# Proteome of mouse hematopoietic stem cells overexpressing Igf2bp2 compared with empty-vector controls

Igf2bp2 is an RNA-binding protein downstream of the Lin28b/Hmga2 pathway, which is active in fetal blood stem cells and switched off after birth. It binds target mRNAs and alters their stability and translation, affecting metabolism and growth signaling. Mouse hematopoietic stem cells were made to overexpress Igf2bp2 or carried an empty vector, then sorted and analysed by label-free proteomics. In this study, raising Igf2bp2 levels activated protein synthesis pathways and pushed stem cells toward myeloid-skewed differentiation through mTOR/PI3K signaling.

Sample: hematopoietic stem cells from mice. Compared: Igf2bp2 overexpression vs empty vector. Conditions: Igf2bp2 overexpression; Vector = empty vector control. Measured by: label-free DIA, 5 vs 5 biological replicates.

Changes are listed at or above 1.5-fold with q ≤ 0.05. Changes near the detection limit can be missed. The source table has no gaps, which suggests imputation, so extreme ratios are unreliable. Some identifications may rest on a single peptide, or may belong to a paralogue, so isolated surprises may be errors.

Of 5621 proteins compared, 8 were higher and 2 lower in “Igf2bp2 overexpression” than in “Vector”.

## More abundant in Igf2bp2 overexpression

| Gene name | Protein name | Factor | Consistent replicates |
| --- | --- | --- | --- |
| Igf2bp2 | Insulin-like growth factor 2 mRNA-binding protein 2 | 43× | 5/5 |
| Polr3g | DNA-directed RNA polymerase III subunit RPC7 | 3.3× | 5/5 |
| Tmem237 | Transmembrane protein 237 | 3.2× | 5/5 |
| Col18a1 | Collagen alpha-1(XVIII) chain | 1.9× | 5/5 |
| Mpl | Thrombopoietin receptor | 1.9× | 5/5 |
| Srxn1 | Sulfiredoxin-1 | 1.7× | 5/5 |
| Podxl | Podocalyxin | 1.7× | 5/5 |
| Dnmt3a | DNA (cytosine-5)-methyltransferase 3A | 1.7× | 5/5 |

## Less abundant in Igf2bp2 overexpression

| Gene | Description | Factor | Consistent replicates |
| --- | --- | --- | --- |
| Lyz2 | Lysozyme C-2 | 2.1× | 5/5 |
| Fth1 | Ferritin heavy chain | 1.7× | 5/5 |

Besides the large rise in Igf2bp2 itself, the thrombopoietin receptor Mpl and podocalyxin, both surface proteins associated with stem and megakaryocyte-lineage cells, are higher. Lysozyme C-2, a myeloid granule protein, and ferritin heavy chain are lower. Because Igf2bp2 is forced far above its normal level, some changes may reflect overexpression rather than its physiological role.